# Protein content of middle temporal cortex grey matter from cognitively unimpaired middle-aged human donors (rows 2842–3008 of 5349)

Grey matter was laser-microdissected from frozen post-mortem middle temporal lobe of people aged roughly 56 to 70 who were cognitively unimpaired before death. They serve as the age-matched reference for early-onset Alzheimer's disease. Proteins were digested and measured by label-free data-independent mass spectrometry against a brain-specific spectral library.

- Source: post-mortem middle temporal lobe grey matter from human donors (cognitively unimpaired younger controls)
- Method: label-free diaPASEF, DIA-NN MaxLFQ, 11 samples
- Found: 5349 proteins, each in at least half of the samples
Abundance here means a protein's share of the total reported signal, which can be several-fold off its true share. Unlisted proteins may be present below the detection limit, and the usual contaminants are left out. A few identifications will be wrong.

| symbol | name | abundance (ppm) | detected in |
| --- | --- | --- | --- |
| GPSM1 | G-protein-signaling modulator 1 | 31 | 11/11 |
| ELMO2 | Engulfment and cell motility protein 2 | 31 | 11/11 |
| PCSK2 | Neuroendocrine convertase 2 | 31 | 10/11 |
| BRINP1 | BMP/retinoic acid-inducible neural-specific protein 1 | 31 | 11/11 |
| SNTB1 | Beta-1-syntrophin | 31 | 11/11 |
| EFTUD2 | 116 kDa U5 small nuclear ribonucleoprotein component | 31 | 11/11 |
| CRK | Adapter molecule crk | 31 | 11/11 |
| CLIC1 | Chloride intracellular channel protein 1 | 31 | 11/11 |
| RP2 | Protein XRP2 | 31 | 11/11 |
| TRIM32 | E3 ubiquitin-protein ligase TRIM32 | 31 | 11/11 |
| UBE3A | Ubiquitin-protein ligase E3A | 31 | 11/11 |
| PCYT1A | Choline-phosphate cytidylyltransferase A | 31 | 11/11 |
| CASTOR2 | Cytosolic arginine sensor for mTORC1 subunit 2 | 31 | 11/11 |
| SCO2 | Protein SCO2 homolog, mitochondrial | 31 | 11/11 |
| LETMD1 | LETM1 domain-containing protein 1 | 31 | 11/11 |
| ERG28 | Ergosterol biosynthetic protein 28 homolog | 31 | 11/11 |
| SERPINE2 | Glia-derived nexin | 31 | 11/11 |
| TRAPPC9 | Trafficking protein particle complex subunit 9 | 31 | 11/11 |
| NUDCD2 | NudC domain-containing protein 2 | 31 | 11/11 |
| GOLGA3 | Golgin subfamily A member 3 | 31 | 11/11 |
| PEPD | Xaa-Pro dipeptidase | 31 | 11/11 |
| PHKB | Phosphorylase b kinase regulatory subunit beta | 31 | 11/11 |
| RDX | Radixin | 31 | 11/11 |
| MICU3 | Calcium uptake protein 3, mitochondrial | 31 | 11/11 |
| HTRA2 | Serine protease HTRA2, mitochondrial | 31 | 11/11 |
| PSMF1 | Proteasome inhibitor PI31 subunit | 31 | 11/11 |
| SPCS2 | Signal peptidase complex subunit 2 | 31 | 11/11 |
| COQ10A | Coenzyme Q-binding protein COQ10 homolog A, mitochondrial | 31 | 11/11 |
| TUBGCP3 | Gamma-tubulin complex component 3 | 31 | 11/11 |
| MRTFB | Myocardin-related transcription factor B | 31 | 11/11 |
| DDT | D-dopachrome decarboxylase | 31 | 11/11 |
| PDLIM5 | PDZ and LIM domain protein 5 | 31 | 11/11 |
| ABCE1 | ATP-binding cassette sub-family E member 1 | 31 | 11/11 |
| UBE2D1 | Ubiquitin-conjugating enzyme E2 D1 | 31 | 11/11 |
| DMWD | Dystrophia myotonica WD repeat-containing protein | 31 | 11/11 |
| ACSL4 | Long-chain-fatty-acid--CoA ligase 4 | 31 | 11/11 |
| ATP2C1 | Calcium-transporting ATPase type 2C member 1 | 31 | 11/11 |
| APBA1 | Amyloid-beta A4 precursor protein-binding family A member 1 | 31 | 11/11 |
| ACP2 | Lysosomal acid phosphatase | 30 | 11/11 |
| AKT1 | RAC-alpha serine/threonine-protein kinase | 30 | 11/11 |
| DMD | Dystrophin | 30 | 11/11 |
| NID1 | Nidogen-1 | 30 | 11/11 |
| NWD2 | NACHT and WD repeat domain-containing protein 2 | 30 | 11/11 |
| CSNK1G3 | Casein kinase I isoform gamma-3 | 30 | 11/11 |
| HIGD1A | HIG1 domain family member 1A, mitochondrial | 30 | 10/11 |
| CPSF7 | Cleavage and polyadenylation specificity factor subunit 7 | 30 | 11/11 |
| RER1 | Protein RER1 | 30 | 11/11 |
| SPATA20 | Spermatogenesis-associated protein 20 | 30 | 11/11 |
| NPC1 | NPC intracellular cholesterol transporter 1 | 30 | 11/11 |
| OLFM2 | Noelin-2 | 30 | 11/11 |
| UBAC1 | Ubiquitin-associated domain-containing protein 1 | 30 | 11/11 |
| EIF3G | Eukaryotic translation initiation factor 3 subunit G | 30 | 11/11 |
| ZYX | Zyxin | 30 | 11/11 |
| IP6K1 | Inositol hexakisphosphate kinase 1 | 30 | 11/11 |
| STS | Steryl-sulfatase | 30 | 11/11 |
| EMC4 | ER membrane protein complex subunit 4 | 30 | 11/11 |
| LYSMD2 | LysM and putative peptidoglycan-binding domain-containing protein 2 | 30 | 11/11 |
| MFSD6 | Major facilitator superfamily domain-containing protein 6 | 30 | 11/11 |
| PRPF8 | Pre-mRNA-processing-splicing factor 8 | 30 | 11/11 |
| MGST1 | Microsomal glutathione S-transferase 1 | 30 | 11/11 |
| ENTPD3 | Ectonucleoside triphosphate diphosphohydrolase 3 | 30 | 11/11 |
| ABHD11 | sn-1-specific diacylglycerol lipase ABHD11 | 30 | 11/11 |
| ITPK1 | Inositol-tetrakisphosphate 1-kinase | 30 | 11/11 |
| PLSCR3 | Phospholipid scramblase 3 | 30 | 11/11 |
| TTC39C | Tetratricopeptide repeat protein 39C | 30 | 11/11 |
| NUP205 | Nuclear pore complex protein Nup205 | 30 | 11/11 |
| SEPTIN10 | Septin-10 | 30 | 11/11 |
| RRM2B | Ribonucleoside-diphosphate reductase subunit M2 B | 30 | 11/11 |
| PDK1 | [Pyruvate dehydrogenase (acetyl-transferring)] kinase isozyme 1, mitochondrial | 30 | 11/11 |
| GRB2 | Growth factor receptor-bound protein 2 | 30 | 11/11 |
| TBC1D7 | TBC1 domain family member 7 | 30 | 11/11 |
| COPE | Coatomer subunit epsilon | 30 | 11/11 |
| UBE2Q1 | Ubiquitin-conjugating enzyme E2 Q1 | 30 | 11/11 |
| TMEM43 | Transmembrane protein 43 | 30 | 11/11 |
| LAMA2 | Laminin subunit alpha-2 | 30 | 11/11 |
| PI4K2A | Phosphatidylinositol 4-kinase type 2-alpha | 30 | 11/11 |
| GNAL | Guanine nucleotide-binding protein G(olf) subunit alpha | 30 | 11/11 |
| COQ3 | Ubiquinone biosynthesis O-methyltransferase, mitochondrial | 30 | 11/11 |
| ACADS | Short-chain specific acyl-CoA dehydrogenase, mitochondrial | 30 | 11/11 |
| ILK | Scaffold protein ILK | 30 | 11/11 |
| FCSK | L-fucose kinase | 30 | 11/11 |
| MRPL38 | Large ribosomal subunit protein mL38 | 30 | 11/11 |
| BDH2 | Dehydrogenase/reductase SDR family member 6 | 30 | 11/11 |
| ALDH18A1 | Delta-1-pyrroline-5-carboxylate synthase | 30 | 11/11 |
| PRKCD | Protein kinase C delta type | 30 | 11/11 |
| SEC61A1 | Protein transport protein Sec61 subunit alpha isoform 1 | 30 | 11/11 |
| MRPS10 | Small ribosomal subunit protein uS10m | 30 | 10/11 |
| RFTN2 | Raftlin-2 | 30 | 11/11 |
| MAGED2 | Melanoma-associated antigen D2 | 30 | 11/11 |
| BAG5 | BAG family molecular chaperone regulator 5 | 30 | 11/11 |
| NPLOC4 | Isoform of Q8TAT6, NPL4 homolog, ubiquitin recognition factor | 30 | 11/11 |
| MAIP1 | m-AAA protease-interacting protein 1, mitochondrial | 30 | 11/11 |
| ADCY5 | Adenylate cyclase type 5 | 30 | 11/11 |
| SLC12A6 | Solute carrier family 12 member 6 | 29 | 11/11 |
| CIAO3 | Cytosolic iron-sulfur assembly component 3 | 29 | 11/11 |
| ISOC2 | Isochorismatase domain-containing protein 2 | 29 | 11/11 |
| FAM210B | Protein FAM210B, mitochondrial | 29 | 11/11 |
| TRIM25 | E3 ubiquitin/ISG15 ligase TRIM25 | 29 | 11/11 |
| GGH | Gamma-glutamyl hydrolase | 29 | 11/11 |
| ZFR | Zinc finger RNA-binding protein | 29 | 11/11 |
| CACNB3 | Voltage-dependent L-type calcium channel subunit beta-3 | 29 | 11/11 |
| EIF2B5 | Translation initiation factor eIF2B subunit epsilon | 29 | 11/11 |
| EDF1 | Endothelial differentiation-related factor 1 | 29 | 11/11 |
| PDE1C | Dual specificity calcium/calmodulin-dependent 3',5'-cyclic nucleotide phosphodiesterase 1C | 29 | 11/11 |
| PPA1 | Inorganic pyrophosphatase | 29 | 11/11 |
| RGS14 | Regulator of G-protein signaling 14 | 29 | 11/11 |
| TNS3 | Tensin-3 | 29 | 11/11 |
| ERMP1 | Endoplasmic reticulum metallopeptidase 1 | 29 | 11/11 |
| SIRT3 | NAD-dependent protein deacetylase sirtuin-3, mitochondrial | 29 | 11/11 |
| PLXNB1 | Plexin-B1 | 29 | 11/11 |
| ECPAS | Proteasome adapter and scaffold protein ECM29 | 29 | 11/11 |
| CRELD1 | Protein disulfide isomerase CRELD1 | 29 | 11/11 |
| ERLEC1 | Endoplasmic reticulum lectin 1 | 29 | 11/11 |
| RTL8C | Retrotransposon Gag-like protein 8C | 29 | 11/11 |
| EIF3M | Eukaryotic translation initiation factor 3 subunit M | 29 | 11/11 |
| SCN1A | Sodium channel protein type 1 subunit alpha | 29 | 11/11 |
| PPCS | Phosphopantothenate--cysteine ligase | 29 | 11/11 |
| PDAP1 | 28 kDa heat- and acid-stable phosphoprotein | 29 | 11/11 |
| ABCB7 | Iron-sulfur clusters transporter ABCB7, mitochondrial | 29 | 11/11 |
| GFUS | GDP-L-fucose synthase | 29 | 11/11 |
| FAM241B | Protein FAM241B | 29 | 11/11 |
| SKIC3 | Superkiller complex protein 3 | 29 | 11/11 |
| KIFAP3 | Kinesin-associated protein 3 | 29 | 11/11 |
| BECN1 | Beclin-1 | 29 | 11/11 |
| PYCR3 | Pyrroline-5-carboxylate reductase 3 | 29 | 11/11 |
| NELL2 | Protein kinase C-binding protein NELL2 | 29 | 11/11 |
| BTN3A3 | Butyrophilin subfamily 3 member A3 | 29 | 11/11 |
| LSM14B | Protein LSM14 homolog B | 29 | 11/11 |
| COMT | Catechol O-methyltransferase | 29 | 11/11 |
| CA1 | Carbonic anhydrase 1 | 29 | 11/11 |
| ACYP1 | Acylphosphatase-1 | 29 | 11/11 |
| ITM2C | Integral membrane protein 2C | 29 | 11/11 |
| CELF1 | CUGBP Elav-like family member 1 | 29 | 11/11 |
| SRR | Serine racemase | 29 | 11/11 |
| PPP1R3F | Protein phosphatase 1 regulatory subunit 3F | 29 | 11/11 |
| DNAJC7 | DnaJ homolog subfamily C member 7 | 29 | 11/11 |
| CAMK1G | Calcium/calmodulin-dependent protein kinase type 1G | 29 | 11/11 |
| MTHFD1L | Monofunctional C1-tetrahydrofolate synthase, mitochondrial | 29 | 11/11 |
| LYPLAL1 | Lysophospholipase-like protein 1 | 29 | 11/11 |
| KLC4 | Kinesin light chain 4 | 29 | 11/11 |
| AMIGO1 | Amphoterin-induced protein 1 | 28 | 11/11 |
| TNXB | Tenascin-X | 28 | 11/11 |
| PSME1 | Proteasome activator complex subunit 1 | 28 | 11/11 |
| SRPRA | Signal recognition particle receptor subunit alpha | 28 | 11/11 |
| PNKD | Probable thioesterase PNKD | 28 | 11/11 |
| TTC9 | Tetratricopeptide repeat protein 9A | 28 | 11/11 |
| DCC | Netrin receptor DCC | 28 | 11/11 |
| ATP13A1 | Endoplasmic reticulum transmembrane helix translocase | 28 | 11/11 |
| TAPT1 | Transmembrane anterior posterior transformation protein 1 homolog | 28 | 11/11 |
| BZW2 | eIF5-mimic protein 1 | 28 | 11/11 |
| ITGA7 | Integrin alpha-7 | 28 | 11/11 |
| PELO | Protein pelota homolog | 28 | 11/11 |
| TSC22D4 | Isoform of Q9Y3Q8, TSC22 domain family member 4 | 28 | 11/11 |
| NOS1 | Nitric oxide synthase 1 | 28 | 11/11 |
| LSM12 | Protein LSM12 | 28 | 11/11 |
| GDE1 | Glycerophosphodiester phosphodiesterase 1 | 28 | 11/11 |
| CCDC51 | Mitochondrial potassium channel | 28 | 11/11 |
| ECI2 | Enoyl-CoA delta isomerase 2 | 28 | 11/11 |
| DDX19A | ATP-dependent RNA helicase DDX19A | 28 | 11/11 |
| CMTM5 | CKLF-like MARVEL transmembrane domain-containing protein 5 | 28 | 11/11 |
| MRPS28 | Small ribosomal subunit protein bS1m | 28 | 11/11 |
| ARHGEF9 | Rho guanine nucleotide exchange factor 9 | 28 | 11/11 |
| CLEC2L | C-type lectin domain family 2 member L | 28 | 11/11 |
| TIAL1 | Nucleolysin TIAR | 28 | 11/11 |
| PDP1 | [Pyruvate dehydrogenase [acetyl-transferring]]-phosphatase 1, mitochondrial | 28 | 11/11 |
| TRAPPC11 | Trafficking protein particle complex subunit 11 | 28 | 11/11 |
| FN1 | Fibronectin | 28 | 11/11 |